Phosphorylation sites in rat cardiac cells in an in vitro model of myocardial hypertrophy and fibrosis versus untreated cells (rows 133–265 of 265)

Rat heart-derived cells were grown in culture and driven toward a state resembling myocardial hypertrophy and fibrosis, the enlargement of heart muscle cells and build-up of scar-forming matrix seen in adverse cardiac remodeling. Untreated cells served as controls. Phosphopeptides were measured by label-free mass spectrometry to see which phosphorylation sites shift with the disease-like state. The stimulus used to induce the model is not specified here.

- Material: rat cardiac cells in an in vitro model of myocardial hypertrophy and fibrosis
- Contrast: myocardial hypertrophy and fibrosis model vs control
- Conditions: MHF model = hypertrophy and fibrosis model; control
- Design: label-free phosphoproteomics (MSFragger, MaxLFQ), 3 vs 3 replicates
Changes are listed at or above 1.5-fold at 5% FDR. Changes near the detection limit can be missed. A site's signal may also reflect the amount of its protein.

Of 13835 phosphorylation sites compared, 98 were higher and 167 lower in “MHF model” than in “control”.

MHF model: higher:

| gene name | residue | accession | fold | same direction in |
| --- | --- | --- | --- | --- |
| Phc1 | S923 | D3ZVD1 | 1.7x | 3/3 |
| Smu1 | S95 | Q99M63 | 1.7x | 3/3 |
| Srsf10 | S133 | Q4KM38 | 1.7x | 3/3 |
| Ncor2 | S1858 | A0A0G2JU91 | 1.7x | 3/3 |
| U2af2 | S79 | F2Z3T9 | 1.7x | 3/3 |
| Srsf3 | S138 and/or S140 | Q0ZFS8 | 1.7x | 3/3 |
| Prp4k | S368 | Q5RKH1 | 1.7x | 3/3 |
| Atf7ip | S446 | D3ZS88 | 1.6x | 3/3 |
| Tjp1 | S899 | A0A0G2K2P5 | 1.6x | 3/3 |
| Srsf9 | S211 | Q5PPI1 | 1.6x | 3/3 |
| Rbm15b | T529 | D3ZHD6 | 1.6x | 3/3 |
| Slc8a1 | S282 | Q01728 | 1.6x | 3/3 |
| Kif5b | S933 | Q2PQA9 | 1.6x | 3/3 |
| Grem2 | S56 | D3ZXD0 | 1.6x | 3/3 |
| Srsf7 | S167 | D4A720 | 1.6x | 3/3 |
| Uvssa | S294 | D3ZND0 | 1.6x | 3/3 |
| Itga4 | S1025 | D3ZMQ3 | 1.6x | 3/3 |
| Mapre1 | S155 | Q66HR2 | 1.6x | 3/3 |
| Cdk4 | S300 | P35426 | 1.6x | 3/3 |
| Srgap1 | S917 | F1M287 | 1.6x | 3/3 |
| Zfp385a | S140 | A0A0G2K3Y0 | 1.6x | 3/3 |
| Zdhhc5 | S529 | Q2THW7 | 1.5x | 3/3 |
| Spen | S1886 | F1M455 | 1.5x | 3/3 |
| Dhfr | S108 | Q920D2 | 1.5x | 3/3 |
| Kctd18 | S362 | D4A827 | 1.5x | 3/3 |
| Hnrnph1 | S104 | A0A0G2JTG7 | 1.5x | 3/3 |
| Slc44a2 | T690 | B4F795 | 1.5x | 3/3 |
| Ppig | T356 | O55035 | 1.5x | 3/3 |
| Cdk13 | S326 | F1M1X9 | 1.5x | 3/3 |
| Ahnak | S94 | A0A0G2JUA5 | 1.5x | 3/3 |
| Jph2 | S462 | Q2PS20 | 1.5x | 3/3 |
| F1M265 | S723 | F1M265 | 1.5x | 3/3 |

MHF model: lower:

| gene | residue | accession | fold | same direction in |
| --- | --- | --- | --- | --- |
| Slc12a7 | T973 | Q5RK27 | 1.9x | 3/3 |
| Hmgn2 | S29 | P18437 | 1.9x | 3/3 |
| Hp1bp3 | S6 | Q6P747 | 1.9x | 3/3 |
| A0A0G2K5D3 | S944 | A0A0G2K5D3 | 1.9x | 3/3 |
| Kat8 | S348 | Q5XI06 | 1.9x | 3/3 |
| Pea15 | S116 | Q5U318 | 1.9x | 3/3 |
| Mki67 | T376 | D4A0Y6 | 1.9x | 3/3 |
| Rprd2 | T358 | A0A0G2JTD1 | 1.9x | 3/3 |
| F1LUD3 | S345 | F1LUD3 | 1.9x | 3/3 |
| Otud5 | S64 | Q2YDU3 | 1.9x | 3/3 |
| Fnbp4 | S552 | A0A0G2K4C8 | 1.9x | 3/3 |
| Ahnak | S1272 | A0A0G2JUA5 | 1.8x | 3/3 |
| Hnrnpll | S54 | D4A3E1 | 1.8x | 3/3 |
| Eif5b | S215 | B2GUV7 | 1.8x | 3/3 |
| Shroom4 | S1017 | F1LVL5 | 1.8x | 3/3 |
| Sav1 | S95 | A4V8B4 | 1.8x | 3/3 |
| Pcm1 | S1831 | A0A0G2K0X1 | 1.8x | 3/3 |
| Marcks | S163 | P30009 | 1.8x | 3/3 |
| Hirip3 | S81 | E9PSX7 | 1.8x | 3/3 |
| Sptbn1 | S257 | A0A0G2K8W9 | 1.8x | 3/3 |
| Dmd | S3615 | P11530 | 1.8x | 3/3 |
| Sh3bp4 | S131 | Q9JJS5 | 1.8x | 3/3 |
| Cct8 | S233 | D4ACB8 | 1.8x | 3/3 |
| Prp4k | S292 | Q5RKH1 | 1.8x | 3/3 |
| Ranbp2 | T1407 | M0R3M4 | 1.8x | 3/3 |
| C2h1orf52 | S157 | D4A6E8 | 1.8x | 3/3 |
| Bcl9 | S916 | D4A7D6 | 1.8x | 3/3 |
| Gnl3 | S468 | Q811S9 | 1.8x | 3/3 |
| Ahnak | S4480 | A0A0G2JUA5 | 1.8x | 3/3 |
| Usp5 | S783 | D3ZVQ0 | 1.8x | 3/3 |
| Phrf1 | S922 | Q63625 | 1.8x | 3/3 |
| Tns1 | S1480 | F1LN42 | 1.8x | 3/3 |
| Tpr | S2152 | F1MA98 | 1.8x | 3/3 |
| Mdn1 | S294 | A0A096MJ27 | 1.8x | 3/3 |
| Lmo7 | S320 | A0A0G2K174 | 1.8x | 3/3 |
| Fosl1 | S76 | P10158 | 1.8x | 3/3 |
| Slc12a4 | T983 | Q63632 | 1.8x | 3/3 |
| Hirip3 | T82 | E9PSX7 | 1.8x | 3/3 |
| Kif4a | S1002 | E9PSJ3 | 1.7x | 3/3 |
| Bms1 | S410 | A0A096MJ94 | 1.7x | 3/3 |
| Clspn | S782 | D3ZHC3 | 1.7x | 3/3 |
| Map1s | S519 | P0C5W1 | 1.7x | 3/3 |
| Bcl9l | S121 | D4A0D9 | 1.7x | 3/3 |
| Cep170b | S1122 | D4A1G8 | 1.7x | 3/3 |
| Cenpc | S3 | Q66LH7 | 1.7x | 3/3 |
| Kdm5c | S1353 | V9GW19 | 1.7x | 3/3 |
| Mideas | S456 | D4ACA6 | 1.7x | 3/3 |
| Psmd4 | T250 | Q9ESH1 | 1.7x | 3/3 |
| Sf3b2 | T763 | D3ZMS1 | 1.7x | 3/3 |
| Vcl | S579 | P85972 | 1.7x | 3/3 |
| Nup133 | S500 | D3Z8B2 | 1.7x | 3/3 |
| Vrk2 | S462 | A0A0G2JVP1 | 1.7x | 3/3 |
| Rnf20 | S138 | D3ZYQ9 | 1.7x | 3/3 |
| Q5JCS7 | S1567 | Q5JCS7 | 1.7x | 3/3 |
| Snx17 | S421 | Q6AYS6 | 1.7x | 3/3 |
| Nfix | S301 | A0A0G2K1B6 | 1.7x | 3/3 |
| Ahnak | S4002 | A0A0G2JUA5 | 1.7x | 3/3 |
| Camsap2 | S1129 | D4AEC2 | 1.7x | 3/3 |
| Slc12a4 | T926 | Q63632 | 1.7x | 3/3 |
| Kidins220 | S1341 | Q9EQG6 | 1.7x | 3/3 |
| Trim28 | S502 | O08629 | 1.7x | 3/3 |
| Ahnak | S5109 | A0A0G2JUA5 | 1.7x | 3/3 |
| Irag1 | S339 | D3ZDF3 | 1.6x | 3/3 |
| Prkaa2 | S377 | Q09137 | 1.6x | 3/3 |
| Rictor | S1450 | F1M4J0 | 1.6x | 3/3 |
| Mcm4 | S104 | G3V681 | 1.6x | 3/3 |
| Mybbp1a | S1325 | O35821 | 1.6x | 3/3 |
| Pds5b | T1380 | Q6TRW4 | 1.6x | 3/3 |
| Rbbp6 | T985 | G3V953 | 1.6x | 3/3 |
| Ahnak | S4092 | A0A0G2JUA5 | 1.6x | 3/3 |
| Srsf11 | S462 | A0A0G2QC38 | 1.6x | 3/3 |
| Spats2 | S176 | F1LX68 | 1.6x | 3/3 |
| Gtse1 | S468 | D3ZPA8 | 1.6x | 3/3 |
| Crim1 | Y1020 | D4AEK3 | 1.6x | 3/3 |
| Nuak1 | S444 | D3ZQN8 | 1.6x | 3/3 |
| Asxl2 | S1109 | D3Z8N9 | 1.6x | 3/3 |
| Ctr9 | S970 | G3V897 | 1.6x | 3/3 |
| Tns1 | S606 | F1LN42 | 1.6x | 3/3 |
| Yy1 | S117 | Q8CHJ4 | 1.6x | 3/3 |
| Rprd2 | S374 | A0A0G2JTD1 | 1.6x | 3/3 |
| RGD1308350 | S421 | Q5I0K2 | 1.6x | 3/3 |
| Arhgap21 | S260 | F1LXQ7 | 1.6x | 3/3 |
| Tmpo | T278 | Q62733 | 1.6x | 3/3 |
| Ahnak | Y5396 | A0A0G2JUA5 | 1.6x | 3/3 |
| Tmpo | T207 | Q62733 | 1.6x | 3/3 |
| Vamp3 | S67 | P63025 | 1.5x | 3/3 |
| Atf7 | T101 | B0BMY0 | 1.5x | 3/3 |
| Cdc42ep4 | S64 | B1WC33 | 1.5x | 3/3 |
| Htatsf1 | S698 | D4A997 | 1.5x | 3/3 |
| Znf148 | S665 | Q62806 | 1.5x | 3/3 |
| Chd4 | S78 | E9PU01 | 1.5x | 3/3 |
| Pkd2 | S810 | D4A5F1 | 1.5x | 3/3 |
| Prcc | S155 | B2RYA6 | 1.5x | 3/3 |
| Ercc6l | S1014 | D4A0G9 | 1.5x | 3/3 |
| Ybx1 | S174 | P62961 | 1.5x | 3/3 |
| Dpf2 | S142 | A0A0G2K948 | 1.5x | 3/3 |
| Vim | S39 | P31000 | 1.5x | 3/3 |
| Xpc | S29 | D4A3D8 | 1.5x | 3/3 |
| Mki67 | S1132 | D4A0Y6 | 1.5x | 3/3 |
| Arhgef12 | S12 | A0A0G2K860 | 1.5x | 3/3 |
| Itsn1 | S203 | Q9WVE9 | 1.5x | 3/3 |